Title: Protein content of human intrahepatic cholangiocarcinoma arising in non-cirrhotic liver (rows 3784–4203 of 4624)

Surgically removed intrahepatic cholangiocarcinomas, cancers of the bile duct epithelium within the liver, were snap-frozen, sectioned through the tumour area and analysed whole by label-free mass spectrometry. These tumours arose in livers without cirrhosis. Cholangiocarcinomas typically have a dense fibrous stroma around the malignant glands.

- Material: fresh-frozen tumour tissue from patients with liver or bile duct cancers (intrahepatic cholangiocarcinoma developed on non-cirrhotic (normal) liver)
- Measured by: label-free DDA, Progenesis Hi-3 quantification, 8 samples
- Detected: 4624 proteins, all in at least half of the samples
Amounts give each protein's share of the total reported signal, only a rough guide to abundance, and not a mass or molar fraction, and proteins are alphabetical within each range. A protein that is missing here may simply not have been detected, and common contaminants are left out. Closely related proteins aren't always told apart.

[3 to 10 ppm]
- Monoacylglycerol lipase ABHD6 (ABHD6)
- Abl interactor 1 (ABI1)
- Target of Nesh-SH3 (ABI3BP)
- BRISC complex subunit Abraxas 2 (ABRAXAS2)
- Angiotensin-converting enzyme 2 (ACE2)
- Peroxisomal acyl-coenzyme A oxidase 2 (ACOX2)
- Adenosine kinase (ADK)
- Activity-dependent neuroprotector homeobox protein (ADNP)
- Actin filament-associated protein 1 (AFAP1)
- Anterior gradient protein 3 (AGR3)
- A-kinase anchor protein 13 (AKAP13)
- A-kinase anchor protein 8 (AKAP8)
- Aldo-keto reductase family 7 member A3 (AKR7A3)
- Alpha-amylase 1 (AMY1A)
- Ankyrin-1 (ANK1)
- Mineralization regulator ANKH (ANKH)
- AP-1 complex subunit sigma-3 (AP1S3)
- Rho GTPase-activating protein 4 (ARHGAP4)
- Armadillo repeat-containing protein 8 (ARMC8)
- Phospholipid-transporting ATPase IG (ATP11C)
- N-acetyllactosaminide beta-1,3-N-acetylglucosaminyltransferase 2 (B3GNT2)
- N-acetyllactosaminide beta-1,3-N-acetylglucosaminyltransferase 3 (B3GNT3)
- Beta-1,4-galactosyltransferase 3 (B4GALT3)
- BCL2/adenovirus E1B 19 kDa protein-interacting protein 2 (BNIP2)
- Ribosome biogenesis protein BOP1 (BOP1)
- BPI fold-containing family B member 1 (BPIFB1)
- Protein BUD31 homolog (BUD31)
- Complement C2 (C2)
- C2 domain-containing protein 2 (C2CD2)
- C2 domain-containing protein 5 (C2CD5)
- Uncharacterized protein C6orf47 (C6orf47)
- Calcyclin-binding protein (CACYBP)
- Calcium/calmodulin-dependent protein kinase type 1 (CAMK1)
- Calpain-6 (CAPN6)
- F-actin-uncapping protein LRRC16A (CARMIL1)
- Probable cysteine--tRNA ligase, mitochondrial (CARS2)
- Coiled-coil and C2 domain-containing protein 1A (CC2D1A)
- Coiled-coil domain-containing protein 80 (CCDC80)
- Cyclin-Y (CCNY)
- C-type lectin domain family 4 member K (CD207)
- T-cell surface glycoprotein CD4 (CD4)
- Cell division cycle protein 16 homolog (CDC16)
- Cyclin-dependent kinase 1 (CDK1)
- Cyclin-dependent kinase 11B (CDK11B)
- Threonylcarbamoyladenosine tRNA methylthiotransferase (CDKAL1)
- Cytosolic iron-sulfur assembly component 2B (CIAO2B)
- CLIP-associating protein 1 (CLASP1)
- Calmegin (CLGN)
- Battenin (CLN3)
- Methylosome subunit pICln (CLNS1A)
- CCR4-NOT transcription complex subunit 9 (CNOT9)
- COP9 signalosome complex subunit 5 (COPS5)
- Complement receptor type 1 (CR1)
- Chondroitin sulfate N-acetylgalactosaminyltransferase 1 (CSGALNACT1)
- Tyrosine-protein kinase CSK (CSK)
- Transcriptional repressor CTCF (CTCF)
- Cytochrome P450 1B1 (CYP1B1)
- Cytochrome P450 2B6 (CYP2B6)
- DNA damage-binding protein 2 (DDB2)
- Probable ATP-dependent RNA helicase DDX10 (DDX10)
- ATP-dependent RNA helicase DDX24 (DDX24)
- ATP-dependent RNA helicase DDX3Y (DDX3Y)
- Putative DENN domain-containing protein 10 B (DENND10P1)
- Diacylglycerol kinase alpha (DGKA)
- Disco-interacting protein 2 homolog B (DIP2B)
- Divergent protein kinase domain 1A (DIPK1A)
- Dolichol kinase (DOLK)
- Zinc finger protein ubi-d4 (DPF2)
- Thymidylate kinase (DTYMK)
- Extracellular matrix protein 1 (ECM1)
- Selenocysteine-specific elongation factor (EEFSEC)
- Translation initiation factor eIF2B subunit gamma (EIF2B3)
- Eukaryotic translation initiation factor 2D (EIF2D)
- Engulfment and cell motility protein 3 (ELMO3)
- Elongator complex protein 1 (ELP1)
- Ephrin type-B receptor 2 (EPHB2)
- General transcription and DNA repair factor IIH helicase/translocase subunit XPB (ERCC3)
- Envoplakin (EVPL)
- Exosome complex component MTR3 (EXOSC6)
- Exostosin-1 (EXT1)
- Protein FAM177A1 (FAM177A1)
- Fibroblast growth factor receptor 3 (FGFR3)
- Polypeptide N-acetylgalactosaminyltransferase 5 (GALNT5)
- Pro-glucagon (GCG)
- GMP synthase [glutamine-hydrolyzing] (GMPS)
- Guanine nucleotide-binding protein-like 1 (GNL1)
- Golgin subfamily A member 3 (GOLGA3)
- Pancreatic secretory granule membrane major glycoprotein GP2 (GP2)
- Glutathione S-transferase Mu 2 (GSTM2)
- Glutathione S-transferase theta-1 (GSTT1)
- General transcription factor IIH subunit 4 (GTF2H4)
- Glycogen [starch] synthase, muscle (GYS1)
- Histone H1.2 (H1-2)
- 3-hydroxyanthranilate 3,4-dioxygenase (HAAO)
- Histone acetyltransferase type B catalytic subunit (HAT1)
- HBS1-like protein (HBS1L)
- HEAT repeat-containing protein 5B (HEATR5B)
- Protein HEXIM1 (HEXIM1)
- 11-beta-hydroxysteroid dehydrogenase type 2 (HSD11B2)
- Heat shock 70 kDa protein 13 (HSPA13)
- Voltage-gated hydrogen channel 1 (HVCN1)
- Hyaluronidase-1 (HYAL1)
- Interferon-induced protein with tetratricopeptide repeats 3 (IFIT3)
- Insulin-like growth factor 2 mRNA-binding protein 1 (IGF2BP1)
- Immunoglobulin superfamily member 3 (IGSF3)
- Integrator complex subunit 1 (INTS1)
- Integrator complex subunit 11 (INTS11)
- Integrator complex subunit 14 (INTS14)
- Integrator complex subunit 4 (INTS4)
- Integrator complex subunit 5 (INTS5)
- Importin-4 (IPO4)
- Interferon regulatory factor 2-binding protein 2 (IRF2BP2)
- E3 ubiquitin-protein ligase Itchy homolog (ITCH)
- Integrin beta-8 (ITGB8)
- Tyrosine-protein kinase JAK1 (JAK1)
- BTB/POZ domain-containing protein KCTD14 (KCTD14)
- Ketohexokinase (KHK)
- Kinase D-interacting substrate of 220 kDa (KIDINS220)
- Kynurenine 3-monooxygenase (KMO)
- Keratin, type I cytoskeletal 20 (KRT20)
- Keratinocyte-associated protein 3 (KRTCAP3)
- Endoribonuclease LACTB2 (LACTB2)
- Leukocyte immunoglobulin-like receptor subfamily B member 2 (LILRB2)
- Protein-lysine 6-oxidase (LOX)
- Leucine-rich repeat-containing protein 25 (LRRC25)
- Volume-regulated anion channel subunit LRRC8E (LRRC8E)
- Limbic system-associated membrane protein (LSAMP)
- Large subunit GTPase 1 homolog (LSG1)
- Latent-transforming growth factor beta-binding protein 4 (LTBP4)
- Leucine zipper protein 1 (LUZP1)
- Dual specificity mitogen-activated protein kinase kinase 3 (MAP2K3)
- Mitogen-activated protein kinase kinase kinase kinase 4 (MAP4K4)
- DNA replication licensing factor MCM7 (MCM7)
- NADP-dependent malic enzyme (ME1)
- eEF1A lysine and N-terminal methyltransferase (METTL13)
- Protein-L-histidine N-pros-methyltransferase (METTL9)
- Microfibrillar-associated protein 1 (MFAP1)
- Beta-1,4-mannosyl-glycoprotein 4-beta-N-acetylglucosaminyltransferase (MGAT3)
- [F-actin]-monooxygenase MICAL1 (MICAL1)
- Major histocompatibility complex class I-related protein 1 (MR1)
- Mesothelin (MSLN)
- Mitochondrial peptide methionine sulfoxide reductase (MSRA)
- Translation initiation factor IF-2, mitochondrial (MTIF2)
- Multivesicular body subunit 12A (MVB12A)
- Interferon-induced GTP-binding protein Mx2 (MX2)
- N-acyl-phosphatidylethanolamine-hydrolyzing phospholipase D (NAPEPLD)
- Neurobeachin-like protein 2 (NBEAL2)
- Complex I intermediate-associated protein 30, mitochondrial (NDUFAF1)
- E3 ubiquitin-protein ligase NEDD4-like (NEDD4L)
- Serine/threonine-protein kinase Nek9 (NEK9)
- Neurofascin (NFASC)
- Nuclear factor 1 C-type (NFIC)
- Na(+)/H(+) exchange regulatory cofactor NHE-RF2 (NHERF2)
- 60S ribosome subunit biogenesis protein NIP7 homolog (NIP7)
- Nipped-B-like protein (NIPBL)
- N-myc-interactor (NMI)
- Nicotinamide/nicotinic acid mononucleotide adenylyltransferase 1 (NMNAT1)
- Glycylpeptide N-tetradecanoyltransferase 2 (NMT2)
- Nucleolar complex protein 4 homolog (NOC4L)
- Nucleolar protein 14 (NOP14)
- Ribosyldihydronicotinamide dehydrogenase [quinone] (NQO2)
- 5-cytosine rRNA methyltransferase NSUN4 (NSUN4)
- 28S rRNA (cytosine-C(5))-methyltransferase (NSUN5)
- Cytosolic purine 5'-nucleotidase (NT5C2)
- Endonuclease III-like protein 1 (NTHL1)
- Nuclear ubiquitous casein and cyclin-dependent kinase substrate 1 (NUCKS1)
- Oxysterol-binding protein-related protein 11 (OSBPL11)
- RNA polymerase II-associated factor 1 homolog (PAF1)
- Polyadenylate-binding protein-interacting protein 1 (PAIP1)
- Protein mono-ADP-ribosyltransferase PARP14 (PARP14)
- PCI domain-containing protein 2 (PCID2)
- Protein RRP5 homolog (PDCD11)
- 2',5'-phosphodiesterase 12 (PDE12)
- ATP-dependent 6-phosphofructokinase, muscle type (PFKM)
- Phosphorylase b kinase regulatory subunit beta (PHKB)
- Phosphoinositide 3-kinase regulatory subunit 4 (PIK3R4)
- Pirin (PIR)
- Plakophilin-2 (PKP2)
- Tissue-type plasminogen activator (PLAT)
- 1-phosphatidylinositol 4,5-bisphosphate phosphodiesterase beta-3 (PLCB3)
- Pleckstrin homology domain-containing family A member 7 (PLEKHA7)
- Polyisoprenoid diphosphate/phosphate phosphohydrolase PLPP6 (PLPP6)
- Xaa-Arg dipeptidase (PM20D2)
- Probable thioesterase PNKD (PNKD)
- Calcium-independent phospholipase A2-gamma (PNPLA8)
- Pogo transposable element with ZNF domain (POGZ)
- DNA-directed RNA polymerases I and III subunit RPAC1 (POLR1C)
- Protein kinase C delta type (PRKCD)
- cGMP-dependent protein kinase 1 (PRKG1)
- Prostasin (PRSS8)
- Prostaglandin reductase 2 (PTGR2)
- Tyrosine-protein phosphatase non-receptor type 23 (PTPN23)
- Receptor-type tyrosine-protein phosphatase epsilon (PTPRE)
- Receptor-type tyrosine-protein phosphatase H (PTPRH)
- Receptor-type tyrosine-protein phosphatase kappa (PTPRK)
- Paxillin (PXN)
- Ras-related protein Rab-23 (RAB23)
- N-acylglucosamine 2-epimerase (RENBP)
- Replication factor C subunit 1 (RFC1)
- Rho-related GTP-binding protein RhoF (RHOF)
- Rapamycin-insensitive companion of mTOR (RICTOR)
- E3 ubiquitin-protein ligase RING1 (RING1)
- Non-secretory ribonuclease (RNASE2)
- E3 ubiquitin-protein ligase RNF149 (RNF149)
- E3 ubiquitin-protein ligase RING2 (RNF2)
- Ribosomal protein S6 kinase alpha-3 (RPS6KA3)
- Ribosomal RNA processing protein 1 homolog A (RRP1)
- Ribosomal RNA-processing protein 8 (RRP8)
- SR-related and CTD-associated factor 8 (SCAF8)
- Scavenger receptor class A member 5 (SCARA5)
- Secernin-1 (SCRN1)
- Epidermal retinol dehydrogenase 2 (SDR16C5)
- Plasma serine protease inhibitor (SERPINA5)
- Probable helicase senataxin (SETX)
- Sideroflexin-4 (SFXN4)
- SID1 transmembrane family member 2 (SIDT2)
- Sialic acid-binding Ig-like lectin 5 (SIGLEC5)
- NAD-dependent protein deacetylase sirtuin-2 (SIRT2)
- NAD-dependent protein deacetylase sirtuin-3, mitochondrial (SIRT3)
- Solute carrier family 22 member 1 (SLC22A1)
- Solute carrier family 25 member 44 (SLC25A44)
- Sulfate transporter (SLC26A2)
- Solute carrier family 2, facilitated glucose transporter member 10 (SLC2A10)
- Solute carrier family 38 member 10 (SLC38A10)
- Solute carrier family 41 member 3 (SLC41A3)
- Solute carrier organic anion transporter family member 2B1 (SLCO2B1)
- STE20-like serine/threonine-protein kinase (SLK)
- Stromal membrane-associated protein 2 (SMAP2)
- Small nuclear ribonucleoprotein F (SNRPF)
- Spartin (SPART)
- Spindlin-1 (SPIN1)
- Spectrin alpha chain, erythrocytic 1 (SPTA1)
- SRSF protein kinase 1 (SRPK1)
- CMP-N-acetylneuraminate-beta-galactosamide-alpha-2,3-sialyltransferase 4 (ST3GAL4)
- Signal transducing adapter molecule 1 (STAM)
- Extracellular sulfatase Sulf-1 (SULF1)
- E3 ubiquitin-protein ligase synoviolin (SYVN1)
- TBC1 domain family member 2B (TBC1D2B)
- Tubulin-specific chaperone D (TBCD)
- Serine/threonine-protein kinase TBK1 (TBK1)
- Transcriptional enhancer factor TEF-1 (TEAD1)
- Testin (TES)
- Tuftelin-interacting protein 11 (TFIP11)
- Thymidine kinase 2, mitochondrial (TK2)
- Transmembrane channel-like protein 5 (TMC5)
- Transmembrane emp24 domain-containing protein 3 (TMED3)
- Transmembrane protein 186 (TMEM186)
- Transmembrane protein 209 (TMEM209)
- Transmembrane protease serine 4 (TMPRSS4)
- Transportin-2 (TNPO2)
- Tropomyosin beta chain (TPM2)
- Tripartite motif-containing protein 26 (TRIM26)
- E3 ubiquitin-protein ligase TRIM56 (TRIM56)
- Triple functional domain protein (TRIO)
- Tetratricopeptide repeat protein 38 (TTC38)
- Thioredoxin-like protein 4A (TXNL4A)
- SUMO-activating enzyme subunit 2 (UBA2)
- Ubiquitin domain-containing protein 1 (UBTD1)
- Ubiquitin carboxyl-terminal hydrolase isozyme L3 (UCHL3)
- Uridine 5'-monophosphate synthase (UMPS)
- Protein unc-119 homolog B (UNC119B)
- Small subunit processome component 20 homolog (UTP20)
- Vang-like protein 1 (VANGL1)
- Vacuolar protein sorting-associated protein 33A (VPS33A)
- Vacuolar protein sorting-associated protein 41 homolog (VPS41)
- WW domain-binding protein 11 (WBP11)
- WD repeat-containing protein 43 (WDR43)
- WD repeat-containing protein 91 (WDR91)
- Xaa-Pro aminopeptidase 2 (XPNPEP2)
- Exportin-5 (XPO5)
- YLP motif-containing protein 1 (YLPM1)
- YTH domain-containing family protein 2 (YTHDF2)
- Zinc finger CCCH domain-containing protein 18 (ZC3H18)
- Zinc finger CCCH domain-containing protein 7B (ZC3H7B)
- Zinc finger protein 512 (ZNF512)

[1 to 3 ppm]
- Protein AAR2 homolog (AAR2)
- Putative protein-lysine deacylase ABHD14B (ABHD14B)
- Acetylcholinesterase (ACHE)
- Adhesion G-protein coupled receptor G6 (ADGRG6)
- Acireductone dioxygenase (ADI1)
- Protein ELYS (AHCTF1)
- Angiopoietin-related protein 3 (ANGPTL3)
- AP-3 complex subunit mu-2 (AP3M2)
- Serine/threonine-protein kinase A-Raf (ARAF)
- ADP-ribosylation factor-like protein 2 (ARL2)
- Armadillo repeat-containing X-linked protein 1 (ARMCX1)
- Copper-transporting ATPase 1 (ATP7A)
- BRCA2 and CDKN1A-interacting protein (BCCIP)
- Dehydrogenase/reductase SDR family member 6 (BDH2)
- S-methylmethionine--homocysteine S-methyltransferase BHMT2 (BHMT2)
- Bcl-2-related ovarian killer protein (BOK)
- Protein C3orf33 (C3orf33)
- 3-oxoacyl-[acyl-carrier-protein] reductase (CBR4)
- Cystathionine beta-synthase-like protein (CBSL)
- Chromobox protein homolog 1 (CBX1)
- Cyclin-dependent kinase 5 (CDK5)
- Protein CDV3 homolog (CDV3)
- Carboxylesterase 3 (CES3)
- Chromosome alignment-maintaining phosphoprotein 1 (CHAMP1)
- Chitinase-3-like protein 1 (CHI3L1)
- Contactin-1 (CNTN1)
- Conserved oligomeric Golgi complex subunit 4 (COG4)
- COMM domain-containing protein 2 (COMMD2)
- Crooked neck-like protein 1 (CRNKL1)
- Peroxisomal carnitine O-octanoyltransferase (CROT)
- Casein kinase I isoform epsilon (CSNK1E)
- Cullin-5 (CUL5)
- Cytochrome P450 7A1 (CYP7A1)
- dCTP pyrophosphatase 1 (DCTPP1)
- Probable ATP-dependent RNA helicase DDX20 (DDX20)
- ATP-dependent RNA helicase DDX50 (DDX50)
- Differentially expressed in FDCP 6 homolog (DEF6)
- Dedicator of cytokinesis protein 1 (DOCK1)
- Dihydropyrimidine dehydrogenase [NADP(+)] (DPYD)
- Enoyl-CoA hydratase domain-containing protein 2, mitochondrial (ECHDC2)
- Extracellular matrix protein 2 (ECM2)
- EH domain-binding protein 1-like protein 1 (EHBP1L1)
- Ectonucleoside triphosphate diphosphohydrolase 4 (ENTPD4)
- Ectonucleoside triphosphate diphosphohydrolase 6 (ENTPD6)
- Band 4.1-like protein 5 (EPB41L5)
- Ephrin type-A receptor 3 (EPHA3)
- ELKS/Rab6-interacting/CAST family member 1 (ERC1)
- Exocyst complex component 6B (EXOC6B)
- Fatty acid 2-hydroxylase (FA2H)
- Constitutive coactivator of PPAR-gamma-like protein 2 (FAM120C)
- Pseudokinase FAM20A (FAM20A)
- FAST kinase domain-containing protein 2, mitochondrial (FASTKD2)
- F-BAR domain only protein 2 (FCHO2)
- Acyl-coenzyme A diphosphatase FITM2 (FITM2)
- Tyrosine-protein kinase FRK (FRK)
- Protein furry homolog-like (FRYL)
- Galactoside alpha-(1,2)-fucosyltransferase 2 (FUT2)
- Beta-1,3-galactosyl-O-glycosyl-glycoprotein beta-1,6-N-acetylglucosaminyltransferase (GCNT1)
- Beta-1,3-galactosyl-O-glycosyl-glycoprotein beta-1,6-N-acetylglucosaminyltransferase 3 (GCNT3)
- Glycine dehydrogenase (decarboxylating), mitochondrial (GLDC)
- Glucosamine-6-phosphate deaminase 1 (GNPDA1)
- Glycerol-3-phosphate dehydrogenase 1-like protein (GPD1L)
- Beta-adrenergic receptor kinase 1 (GRK2)
- Guanylate cyclase soluble subunit beta-1 (GUCY1B1)
- PTB domain-containing engulfment adapter protein 1 (GULP1)
- Glucoside xylosyltransferase 1 (GXYLT1)
- E3 ubiquitin-protein ligase HECTD1 (HECTD1)
- Homer protein homolog 3 (HOMER3)
- Hyccin (HYCC1)
- Insulin-like growth factor-binding protein complex acid labile subunit (IGFALS)
- Immunoglobulin superfamily member 1 (IGSF1)
- Integrator complex subunit 10 (INTS10)
- Integrator complex subunit 13 (INTS13)
- Kinesin-like protein KIF1C (KIF1C)
- Leucine zipper transcription factor-like protein 1 (LZTFL1)
- Small ribosomal subunit protein uS11m (MRPS11)
- Poly(A) RNA polymerase, mitochondrial (MTPAP)
- Myosin-14 (MYH14)
- Cytoplasmic protein NCK2 (NCK2)
- Neuronal calcium sensor 1 (NCS1)
- NADH dehydrogenase [ubiquinone] 1 subunit C2 (NDUFC2)
- Negative elongation factor E (NELFE)
- NF-X1-type zinc finger protein NFXL1 (NFXL1)
- Ephexin-1 (NGEF)
- 60S ribosomal export protein NMD3 (NMD3)
- Nicotinamide/nicotinic acid mononucleotide adenylyltransferase 3 (NMNAT3)
- COUP transcription factor 2 (NR2F2)
- p21-activated protein kinase-interacting protein 1 (PAK1IP1)
- Paralemmin-1 (PALM)
- Ethanolamine-phosphate cytidylyltransferase (PCYT2)
- CDP-diacylglycerol--glycerol-3-phosphate 3-phosphatidyltransferase, mitochondrial (PGS1)
- GPI ethanolamine phosphate transferase 2, catalytic subunit (PIGG)
- Phosphatidylinositol 4-phosphate 3-kinase C2 domain-containing subunit alpha (PIK3C2A)
- Group XIIB secretory phospholipase A2-like protein (PLA2G12B)
- Cytosolic phospholipase A2 gamma (PLA2G4C)
- Plexin-A1 (PLXNA1)
- Plexin-D1 (PLXND1)
- Patatin-like phospholipase domain-containing protein 4 (PNPLA4)
- Protein O-glucosyltransferase 2 (POGLUT2)
- Ribonucleases P/MRP protein subunit POP1 (POP1)
- Phosphopantothenate--cysteine ligase (PPCS)
- Serine/threonine-protein phosphatase 2A 56 kDa regulatory subunit alpha isoform (PPP2R5A)
- Serine/threonine-protein phosphatase 2A 56 kDa regulatory subunit epsilon isoform (PPP2R5E)
- Proline dehydrogenase 1, mitochondrial (PRODH)
- Phosphoserine aminotransferase (PSAT1)
- Pumilio homolog 1 (PUM1)
- Pumilio homolog 2 (PUM2)
- Rab11 family-interacting protein 5 (RAB11FIP5)
- Ribosomal oxygenase 1 (RIOX1)
- Rho-associated protein kinase 1 (ROCK1)
- RNA polymerase II-associated protein 3 (RPAP3)
- Nucleoporin SEH1 (SEH1L)
- Selenoprotein N (SELENON)
- Seizure 6-like protein 2 (SEZ6L2)
- SH3 and PX domain-containing protein 2B (SH3PXD2B)
- NAD-dependent protein deacylase sirtuin-5, mitochondrial (SIRT5)
- Organic anion transporter 7 (SLC22A9)
- Solute carrier family 25 member 35 (SLC25A35)
- Mitochondrial nicotinamide adenine dinucleotide transporter SLC25A51 (SLC25A51)
- Sulfate anion transporter 1 (SLC26A1)
- Large neutral amino acids transporter small subunit 1 (SLC7A5)
- Small acidic protein (SMAP)
- Sorting nexin-27 (SNX27)
- Spondin-1 (SPON1)
- Sushi repeat-containing protein SRPX (SRPX)
- Transcription elongation factor SPT6 (SUPT6H)
- Nesprin-3 (SYNE3)
- Transcobalamin-1 (TCN1)
- Transcription elongation factor, mitochondrial (TEFM)
- Dimethyladenosine transferase 1, mitochondrial (TFB1M)
- Torsin-2A (TOR2A)
- Trafficking protein particle complex subunit 5 (TRAPPC5)
- UDP-glucuronosyltransferase 1A3 (UGT1A3)
- E3 ubiquitin-protein ligase UHRF1 (UHRF1)
- Protein unc-93 homolog B1 (UNC93B1)
- Ubiquitin carboxyl-terminal hydrolase 15 (USP15)
- Ubiquitin carboxyl-terminal hydrolase 24 (USP24)
- Vesicle-associated membrane protein 4 (VAMP4)
- Proto-oncogene vav (VAV1)
- Vacuolar protein sorting-associated protein 37A (VPS37A)
- Syndetin (VPS50)
- Ribosome biogenesis protein WDR12 (WDR12)
- WD repeat-containing protein 13 (WDR13)
- Pre-mRNA-splicing factor SYF1 (XAB2)
- DBIRD complex subunit ZNF326 (ZNF326)